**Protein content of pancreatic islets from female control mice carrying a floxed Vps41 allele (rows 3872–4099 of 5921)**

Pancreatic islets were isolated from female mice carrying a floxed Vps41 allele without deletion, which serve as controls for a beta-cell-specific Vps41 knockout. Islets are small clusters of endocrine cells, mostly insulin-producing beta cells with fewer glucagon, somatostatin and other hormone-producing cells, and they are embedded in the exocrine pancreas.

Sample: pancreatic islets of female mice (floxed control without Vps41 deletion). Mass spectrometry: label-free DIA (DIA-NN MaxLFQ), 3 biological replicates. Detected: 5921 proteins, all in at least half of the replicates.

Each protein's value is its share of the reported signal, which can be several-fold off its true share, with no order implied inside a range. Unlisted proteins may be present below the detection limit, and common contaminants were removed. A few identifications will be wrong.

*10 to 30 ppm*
gene name	protein id
Acap2	Q6ZQK5
Ace	P09470
Ada	P03958
Adck1	Q9D0L4
Anapc2	Q8BZQ7
Ank1	Q02357
Arhgef17	Q80U35
Asf1a	Q9CQE6
Atp7a	Q64430
Atxn2	O70305
B3galt5	Q9JI67
Baiap2	Q8BKX1
Bola3	Q8CEI1
Brd4	Q9ESU6
Bri3bp	Q8BXV2
Brix1	Q9DCA5
Casp2	P29594
Cat	P24270
Ccnk	O88874
Chpf	Q6IQX7
Ciao2b	Q9D187
Clgn	P52194
Cnot2	Q8C5L3
Cnst	Q8CBC4
Coq3	Q8BMS4
Coq8a	Q60936
Cox15	Q8BJ03
Cox16	Q9CR63
Crbn	Q8C7D2
Cstf2t	Q8C7E9
Cwc27	Q3TKY6
Dda1	Q9D9Z5
Dis3l2	Q8CI75
Dnttip2	Q8R2M2
Dtd1	Q9DD18
Ebna1bp2	Q9D903
Efr3a	Q8BG67
Eif2b1	Q99LC8
Eif4e2	Q8BMB3
Eps8	Q08509
Fam136a	Q9CR98
Fam210a	Q8BGY7
Fcho2	Q3UQN2
Fnbp1	Q80TY0
Galk1	Q9R0N0
Ganc	Q8BVW0
Gck	P52792
Gdpgp1	Q3TLS3
Gfap	P03995
Ggt7	Q99JP7
Ghdc	Q99J23
Ghr	P16882
Gigyf2	Q6Y7W8
Gnai1	B2RSH2
Gne	Q91WG8
Golga1	Q9CW79
Gpkow	Q56A08
Gpr39	Q5U431
Gtf3c1	Q8K284
Gtf3c4	Q8BMQ2
Hikeshi	Q9DD02
Hlcs	Q920N2
Hmgcs1	Q8JZK9
Htt	P42859
Ifit3	Q64345
Impact	O55091
Ints10	Q8K2A7
Ints11	Q9CWS4
Ints2	Q80UK8
Ints4	Q8CIM8
Ints7	Q7TQK1
Itga6	Q61739
Itm2c	Q91VK4
Kat7	Q5SVQ0
Klhl22	Q99JN2
Lamtor3	O88653
Lars2	Q8VDC0
Lgals3	P16110
Lias	Q99M04
Lipt2	Q9D009
Lmbrd2	Q8C561
Loxl2	P58022
Lrrfip1	Q3UZ39
Ly96	Q9JHF9
Marchf5	Q3KNM2
Mcm7	Q61881
Med25	Q8VCB2
Mettl14	Q3UIK4
Micu3	Q9CTY5
Mlst8	Q9DCJ1
Mms19	Q9D071
Morf4l1	P60762
Mpp7	Q8BVD5
Mrpl13	Q9D1P0
Mrpl23	O35972
Mrpl4	Q9DCU6
Mrpl47	Q8K2Y7
Mrrf	Q9D6S7
Mt1	P02802
Mthfsl	L7N466
Mtmr2	Q9Z2D1
Mtss1	Q8R1S4
Ncdn	Q9Z0E0
Ncoa1	P70365
Ndufaf1	Q9CWX2
Nebl	Q9DC07
Nelfb	Q8C4Y3
Nfasc	Q810U3
Nfic	P70255
Nfyb	P63139
Npc1	O35604
Npdc1	Q64322
Nrbp1	Q99J45
Nt5m	Q8VCE6
Nudt16l1	Q8VHN8
Nxf1	Q99JX7
Pdzd11	Q9CZG9
Pex5	O09012
Pgs1	Q8BHF7
Phykpl	Q8R1K4
Pi4kb	Q8BKC8
Pip4k2b	Q80XI4
Pisd	Q8BSF4
Pitpnm2	Q6ZPQ6
Pkp3	Q9QY23
Pla2g12a	Q9EPR2
Pla2g6	P97819
Plaat3	Q8R3U1
Plcxd3	Q8BLJ3
Plekha1	Q8BUL6
Plp2	Q9R1Q7
Poldip2	Q91VA6
Polr2g	P62488
Ppfia3	P60469
Ppip5k2	Q6ZQB6
Ppl	Q9R269
Ppm1h	Q3UYC0
Ppp1r10	Q80W00
Ppp1r37	Q8BKR5
Ppp1r8	Q8R3G1
Prkce	P16054
Psme4	Q5SSW2
Ptp4a1	Q63739
Pus1	Q9WU56
Qtrt2	B8ZXI1
Rab3c	P62823
Rab9b	Q8BHH2
Rabggtb	P53612
Rbm15	Q0VBL3
Rbm22	Q8BHS3
Rbm26	Q6NZN0
Rbp1	Q00915
Rbsn	Q80Y56
Rcor3/Rcor1	Q6PGA0
Rft1	Q8C3B8
Rgs7	O54829
Rnf141	Q99MB7
Rnf214	Q8BFU3
Rnf25	Q9QZR0
Rngtt	O55236
Rplp1	P47955
Rptor	Q8K4Q0
Rtl8c	Q9D6I0
Rundc3b	Q6PDC0
Scaf11	E9PZM7
Scaf4	Q7TSH6
Scyl2	Q8CFE4
Scyl3	Q9DBQ7
Serpinc1	P32261
Sfr1	Q8BP27
Sfrp5	Q9WU66
Sipa1l3	G3X9J0
Sirpa	P97797
Slc12a7	Q9WVL3
Slc12a9	Q99MR3
Slc16a10	Q3U9N9
Slc25a40	Q8BGP6
Slc38a4	Q8R1S9
Smarcd1	Q61466
Snx8	Q8CFD4
Sptlc1	O35704
Srek1	Q8BZX4
Stat6	P52633
Sympk	Q80X82
Tap1	P21958
Tbc1d22b	Q80VE5
Tecpr1	Q80VP0
Thoc5	Q8BKT7
Tle5	P63002
Tln2	Q71LX4
Tmem219	Q9D123
Tmem9b	Q9JJR8
Tnfaip8	Q921Z5
Tns2	Q8CGB6
Toe1	Q9D2E2
Tpst2	O88856
Trappc11	B2RXC1
Trappc8	A0A286YCX6
Triap1	Q9D8Z2
Triobp	Q99KW3
Tsc2	Q61037
Tsr1	Q5SWD9
Tst	P52196
Tstd3	Q9D0B5
Ttc19	Q8CC21
Ube2f	Q9CY34
Ufsp1	Q9CZP0
Unc80	Q8BLN6
Usp16	Q99LG0
Vcpip1	Q8CDG3
Vps18	Q8R307
Washc2	Q6PGL7
Washc5	Q8C2E7
Wdr41	Q3UDP0
Wdr43	Q6ZQL4
Wdr44	Q6NVE8
Wdr59	Q8C0M0
Wdr91	Q7TMQ7
Wtap	Q9ER69
Xpot	Q9CRT8
Xylb	Q3TNA1
Zc3h13	E9Q784
Zc3h18	Q0P678
Zdhhc17	Q80TN5
Zfand6	Q9DCH6
Zmiz1/Zmiz2	Q6P1E1
Znf148	Q61624
Zng1	Q8VEH6